# STAT5B – Signal transducer and activator of transcription 5B in Sus scrofa [Q9TUZ0]

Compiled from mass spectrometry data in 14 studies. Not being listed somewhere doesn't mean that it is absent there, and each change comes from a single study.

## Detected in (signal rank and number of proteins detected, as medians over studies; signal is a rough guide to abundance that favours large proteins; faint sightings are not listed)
heart	rank 560 of 2400 (1 study)
peripheral blood mononuclear cells	rank 870 of 2800 (1 study)
skeletal muscle	rank 920 of 2200 (2 studies, 760 to 1100)
left atrium	rank 1700 of 5200 (1 study)
right atrium	rank 1800 of 5200 (1 study)
lung lower lobe	rank 1400 of 3200 (1 study)
lung upper lobe	rank 1500 of 2900 (1 study)
lung	rank 2100 of 6100 (1 study)
airway leukocytes	rank 1400 of 2400 (1 study)
pituitary gland	rank 2400 of 6400 (1 study)
jejunum	rank 1800 of 3500 (1 study)
left ventricle	rank 2200 of 5000 (1 study)
right ventricle	rank 2300 of 5000 (1 study)
longissimus dorsi muscle	rank 2600 of 5100 (1 study)
pancreas	rank 3500 of 6500 (2 studies, 2400 to 4600)
pancreatic ductal organoids	rank 4300 of 8300 (1 study)

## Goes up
6 months vs 0 months old, small-body Lijiang pigs [longissimus dorsi muscle of small-body Lijiang pigs]: 1.7× (n=3)